Drosophila melanogaster Dmel\CG12896 1-Cys peroxiredoxin

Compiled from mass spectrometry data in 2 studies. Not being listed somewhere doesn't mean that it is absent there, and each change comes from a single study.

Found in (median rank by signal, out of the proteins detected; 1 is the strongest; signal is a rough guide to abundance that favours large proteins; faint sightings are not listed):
head [rank 1900 of 3800 (1 study)]

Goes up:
dissected guts of adult male Drosophila melanogaster; P. entomophila infection (6 h) vs uninfected: 6-fold (n=5)
dissected guts of adult male Drosophila melanogaster; P. entomophila infection (16 h) vs uninfected: 7.2-fold (n=5)
dissected guts of adult female Drosophila melanogaster; P. entomophila infection (16 h) vs uninfected: 9.3-fold (n=5)